# U4/U6.U5 small nuclear ribonucleoprotein 27 kDa protein (SNRNP27), Homo sapiens [Q8WVK2] (entries 1 to 186 of 373)

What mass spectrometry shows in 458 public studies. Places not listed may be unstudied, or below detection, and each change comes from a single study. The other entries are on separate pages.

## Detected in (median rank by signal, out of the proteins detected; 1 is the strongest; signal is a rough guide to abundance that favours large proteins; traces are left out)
• stem cell-derived islets — no. 1000 of 4700 (1 study)
• cultured adipocytes — no. 1200 of 6000 (1 study)
• chorionic villus — no. 400 of 680 (1 study)
• NCI-H660 cells — no. 1800 of 9500 (1 study)
• KM12 cells — no. 1600 of 6700 (1 study)
• iPSC-derived cardiomyocyte differentiation culture — no. 1400 of 4400 (1 study)
• iPSC-derived midbrain progenitor cells — no. 1700 of 6700 (1 study)
• spleen — no. 1200 of 3200 (1 study)
• neurons — no. 1600 of 5800 (1 study)
• OPM-2 cells — no. 1900 of 8100 (1 study)
• neural progenitor cells — no. 1900 of 7300 (3 studies, 1200 to 3300)
• double-positive cells — no. 1700 of 5800 (1 study)
• CD4+ T cells — no. 2000 of 7700 (2 studies, 1900 to 2100)
• RC-K8 cells — no. 2000 of 7800 (1 study)
• LP-1 cells — no. 2100 of 8100 (1 study)
• Flp-In T-REx 293 cells — no. 2300 of 8300 (1 study)
• VL-17A cells — no. 2000 of 6100 (1 study)
• lymphoma cell lines — no. 2500 of 9100 (1 study)
• T cells — no. 1800 of 4700 (2 studies, 1800 to 1900)
• SeAx cells — no. 1600 of 3500 (1 study)
• RPMI-8226 cells — no. 2100 of 6200 (2 studies, 1800 to 2400)
• Flp-In 293 cells — no. 2300 of 7700 (1 study)
• iPSC-derived neurons — no. 2500 of 8100 (3 studies, 2400 to 3400)
• MelJuSo cells — no. 2300 of 6700 (1 study)
• Hs 578T cells — no. 2100 of 5500 (1 study)
• MM.1S cells — no. 2200 of 6100 (6 studies, 2100 to 3700)
• MCF-7 cells — no. 2300 of 6600 (15 studies, middle half 1900 to 3500)
• SK-N-BE(2)-C cells — no. 1900 of 4700 (1 study)
• cortical plate — no. 1400 of 2600 (1 study)
• ventricular zone — no. 1400 of 2600 (1 study)
• RPE-1 cells — no. 1900 of 4600 (1 study)
• MV4-11 cells — no. 2500 of 7400 (3 studies, 1500 to 3100)
• AMO-1 cells — no. 2100 of 5300 (1 study)
• LUHMES cells — no. 2000 of 4700 (2 studies, 1600 to 2500)
• Jurkat cells — no. 2400 of 6300 (16 studies, middle half 1800 to 2700)
• Huh7 cells — no. 2700 of 8200 (3 studies, 1600 to 6300)
• Merkel cell carcinoma xenograft tumor (Homo sapiens with Mus musculus) — no. 3100 of 11000 (1 study)
• fibroblasts (Homo sapiens with Human betaherpesvirus 5) — no. 2500 of 6900 (1 study)
• diffuse intrinsic pontine glioma cells — no. 1900 of 3800 (1 study)
• endothelial colony forming cells — no. 2800 of 8300 (1 study)
• breast tumor — no. 2100 of 4700 (2 studies, 2000 to 2200)
• iPSC-derived dopaminergic neurons — no. 2900 of 8800 (1 study)
• T-ALL cells — no. 2700 of 7500 (1 study)
• medulloblastoma tumor — no. 2800 of 8300 (1 study)
• colon cancer cells — no. 2400 of 6100 (1 study)
• HAP1 cells — no. 2600 of 7100 (7 studies, 2200 to 3200)
• MEL202 R625G-DEG cells — no. 2800 of 7900 (1 study)
• BeWo b30 cells — no. 2000 of 4000 (1 study)
• SK-N-BE(2) cells — no. 2600 of 6800 (2 studies, 1600 to 3500)
• THP-1 cells — no. 2500 of 6200 (4 studies, 1300 to 3600)
• K562 cells — no. 2700 of 7000 (15 studies, middle half 2500 to 3800)
• DKFZ-BT66 cells — no. 2400 of 5700 (1 study)
• DKFZ-BT40 cells — no. 2400 of 5600 (1 study)
• DLD-1 cells — no. 2900 of 7800 (4 studies, 1700 to 3200)
• HEK293T cells — no. 2700 of 6800 (20 studies, middle half 2300 to 3800)
• NBL-S cells — no. 2000 of 3900 (1 study)
• HL-60 cells — no. 2500 of 5600 (2 studies, 2200 to 2700)
• WaGa cells (Homo sapiens with Merkel cell polyomavirus) — no. 2100 of 4200 (1 study)
• leukemic stem/progenitor cells — no. 2900 of 7800 (1 study)
• pancreas — no. 2600 of 6200 (3 studies, 1200 to 4300)
• HEK293 Flp-In cells — no. 3000 of 8400 (1 study)
• A431 cells — no. 3000 of 8000 (2 studies, 1800 to 4100)
• T-REx-293 cells — no. 3100 of 8900 (1 study)
• A673 cells — no. 2700 of 6300 (1 study)
• brain endothelial cells — no. 3100 of 8500 (1 study)
• fibroblasts — no. 2900 of 7300 (3 studies, 2700 to 2900)
• fibroblasts (Homo sapiens with Murine respirovirus) — no. 2900 of 7300 (1 study)
• aortic endothelial cells — no. 3200 of 8600 (1 study)
• KBM-7 cells — no. 3000 of 7500 (1 study)
• hESC-derived organoids — no. 2900 of 7200 (1 study)
• mobilized peripheral blood CD34+ cells — no. 3200 of 8300 (1 study)
• SH-SY5Y cells — no. 3000 of 7500 (12 studies, middle half 2800 to 3300)
• SK-MEL-147 cells — no. 3100 of 8000 (1 study)
• A2780 cells — no. 3000 of 7300 (3 studies, 2500 to 4100)
• embryoid bodies — no. 2400 of 4700 (1 study)
• NLF cells — no. 2100 of 3600 (1 study)
• prostate cancer cells — no. 3200 of 8400 (2 studies, 2100 to 4400)
• kidney endothelial cells — no. 3200 of 8500 (1 study)
• induced pluripotent stem cells — no. 3200 of 7900 (8 studies, middle half 2800 to 3200)
• cardiac endothelial cells — no. 3300 of 8400 (1 study)
• SUM159PT cells — no. 2900 of 6400 (3 studies, 1200 to 4500)
• CD4+CCR6+ T cells — no. 2500 of 5000 (1 study)
• intermediate monocytes — no. 2300 of 4100 (1 study)
• lung endothelial cells — no. 3300 of 8500 (1 study)
• lung adenocarcinoma cells — no. 3100 of 7100 (2 studies, 2500 to 3600)
• HT-1080 cells — no. 3300 of 8200 (3 studies, 2900 to 4600)
• peripheral blood mononuclear cells — no. 2800 of 5900 (3 studies, 2500 to 3800)
• Ewing sarcoma xenograft tumors (Homo sapiens with Mus musculus) — no. 2700 of 5600 (1 study)
• Ishikawa cells — no. 3000 of 6800 (1 study)
• iPSC-derived midbrain dopaminergic neurons — no. 3100 of 6800 (2 studies, 2000 to 4100)
• IGROV1 cells — no. 2700 of 5200 (1 study)
• HPB-ALL cells — no. 2100 of 3200 (1 study)
• LPS141 cells — no. 3000 of 6600 (1 study)
• LNCaP AI cells — no. 3100 of 6700 (1 study)
• DU145 cells — no. 3000 of 6200 (2 studies, 2700 to 3200)
• NALM-6 cells — no. 3400 of 8100 (1 study)
• HEK293 cells — no. 3200 of 7100 (29 studies, middle half 2700 to 3800)
• U937 cells — no. 3000 of 6400 (3 studies, 1900 to 3900)
• KMS-34 cells — no. 2600 of 4700 (1 study)
• blood outgrowth endothelial cells — no. 3500 of 8300 (1 study)
• medulloblastoma — no. 3300 of 7700 (2 studies, 2800 to 3900)
• SUP-T1 cells — no. 2100 of 3100 (1 study)
• OCI-Ly1 cells — no. 3400 of 7900 (1 study)
• HepG2 cells — no. 3400 of 7800 (12 studies, middle half 2900 to 4300)
• OCI-AML2 cells — no. 2500 of 4400 (1 study)
• CaOV3 cells — no. 2700 of 5000 (1 study)
• OV231 cells — no. 3200 of 7200 (1 study)
• iPSC-derived macrophages — no. 3300 of 7200 (2 studies, 2500 to 4000)
• HD-MB03 cells — no. 2500 of 4300 (2 studies, 2400 to 2700)
• liver endothelial cells — no. 3500 of 8400 (1 study)
• LM2 cells — no. 3300 of 7400 (1 study)
• CD8+ CAR-T cells — no. 3100 of 6400 (1 study)
• HSB-2 cells — no. 2200 of 3300 (1 study)
• MEG-01 cells — no. 3300 of 7300 (2 studies, 2600 to 4000)
• brain organoids (Homo sapiens with Oropouche virus) — no. 2800 of 5200 (1 study)
• OVCAR-3 cells — no. 3700 of 8700 (2 studies, 3600 to 3700)
• iPSC-derived astrocytes — no. 3300 of 6900 (3 studies, 3100 to 3700)
• BE(2)-C cells — no. 2900 of 5400 (2 studies, 2300 to 3500)
• AGS cells — no. 2900 of 5300 (3 studies, 2500 to 4500)
• 22Rv1 cells — no. 3100 of 6300 (4 studies, 940 to 4800)
• KARPAS-45 cells — no. 2300 of 3400 (1 study)
• HMy2.C1R cells — no. 3500 of 7700 (1 study)
• imBMEP-A cells — no. 2300 of 3500 (1 study)
• HFFF2 cells — no. 3200 of 6700 (1 study)
• HFFF2 cells (Homo sapiens with Human betaherpesvirus 5) — no. 3300 of 6800 (1 study)
• JHOC-5 cells — no. 3300 of 6900 (2 studies)
• H460 cells — no. 2800 of 4800 (2 studies, 2100 to 3500)
• induced neurons — no. 3500 of 7600 (3 studies, 2700 to 5500)
• PEER cells — no. 2300 of 3400 (1 study)
• embryonic stem cells — no. 3600 of 8100 (4 studies, 2700 to 4700)
• SW480 cells — no. 3600 of 7900 (5 studies, 2600 to 5500)
• HCT-15 cells — no. 3100 of 5900 (2 studies, 2600 to 3600)
• NCI-H2030 cells — no. 3200 of 6200 (1 study)
• fibroblasts (Homo sapiens with human cytomegalovirus) — no. 3300 of 6600 (1 study)
• iPSC-derived cortical neurons — no. 2800 of 4600 (1 study)
• SNU-C5 cells (Homo sapiens with Escherichia coli) — no. 3900 of 9100 (1 study)
• MFM223 and MDA-MB-231 cells — no. 3400 of 6900 (1 study)
• CCRF-CEM cells — no. 2500 of 3600 (1 study)
• Ramos cells — no. 3100 of 5500 (4 studies, 1500 to 4400)
• NCI-H292 cells — no. 3200 of 6000 (1 study)
• HT-29 cells — no. 4000 of 9100 (3 studies, 3700 to 4400)
• SNU-C5 cells — no. 3700 of 8000 (1 study)
• MCF7 and T47D cells — no. 3600 of 7400 (1 study)
• Calu-3 cells (Homo sapiens with Severe acute respiratory syndrome coronavirus 2) — no. 3600 of 7500 (2 studies, 3100 to 4100)
• neural stem cells — no. 3800 of 8400 (2 studies, 3100 to 4500)
• stem cell-derived cerebral organoids — no. 3100 of 5600 (1 study)
• MIA PaCa-2 cells — no. 3400 of 6500 (6 studies, 2900 to 4500)
• K029A cells — no. 3400 of 6600 (1 study)
• cultured cancer cells — no. 3900 of 8300 (1 study)
• iPSC-derived neural cells — no. 3900 of 8300 (1 study)
• jejunal enteroids — no. 3500 of 6700 (1 study)
• articular chondrocytes — no. 3600 of 7200 (1 study)
• ovarian clear cell carcinoma cells — no. 3300 of 6100 (1 study)
• A549 cells (Homo sapiens with Simian adenovirus Y25 with Severe acute respiratory syndrome coronavirus 2) — no. 3400 of 6400 (1 study)
• A375 cells — no. 3500 of 6500 (8 studies, middle half 3300 to 3600)
• acute myeloid leukemia cells — no. 2800 of 4300 (1 study)
• NIH:OVCAR-3 cells — no. 3000 of 4900 (1 study)
• Panc-1 cells — no. 3500 of 6600 (5 studies, 800 to 4200)
• MDA-MB-231 cells — no. 3500 of 6400 (11 studies, middle half 3300 to 4300)
• iPSC-derived cardiomyocytes — no. 3400 of 6200 (3 studies, 3300 to 3900)
• BLM cells — no. 3800 of 7700 (1 study)
• cancer-associated fibroblasts — no. 3600 of 6700 (2 studies, 3500 to 3600)
• HUVEC — no. 3800 of 7500 (4 studies, 2800 to 4100)
• SK-OV-3 cells — no. 3000 of 4800 (3 studies, 2400 to 3300)
• QBI-293 cells — no. 3600 of 7000 (1 study)
• EBC-1 cells — no. 3700 of 7100 (1 study)
• 1BR3-hTERT cells — no. 3800 of 7400 (1 study)
• naive T cells — no. 3200 of 5400 (1 study)
• THP-1 macrophages — no. 3300 of 5500 (3 studies, 1200 to 4800)
• A549 cells (Homo sapiens with Influenza A virus) — no. 4100 of 8800 (2 studies, 3900 to 4400)
• cerebral organoids — no. 3700 of 6800 (5 studies, 2800 to 4800)
• Panc 10.05 cells — no. 3300 of 5500 (1 study)
• OVSAHO cells — no. 3100 of 5000 (1 study)
• U2OS cells — no. 3800 of 7400 (9 studies, middle half 3100 to 4400)
• BT-474 cells — no. 4000 of 8000 (2 studies, 3700 to 4200)
• Caco-2 cells — no. 2900 of 4200 (1 study)
• colorectal tumor — no. 4000 of 8000 (2 studies, 1900 to 6100)
• liver sinusoidal endothelial cells — no. 3700 of 6800 (1 study)
• MRC-5 cells (Homo sapiens with Simian adenovirus Y25 with Severe acute respiratory syndrome coronavirus 2) — no. 3400 of 5900 (1 study)
• lentoid bodies — no. 4200 of 8700 (1 study)
• SW620 cells — no. 3700 of 6800 (3 studies, 3600 to 4200)
• kidney tubular epithelial cells — no. 4300 of 9200 (1 study)
• A549 cells — no. 4000 of 7900 (9 studies, middle half 3700 to 4600)
• skin fibroblasts — no. 3600 of 6400 (2 studies, 2200 to 5100)
• PC-3 cells — no. 3900 of 7500 (4 studies, 1900 to 5100)
• MRC-5 cells — no. 3500 of 5900 (1 study)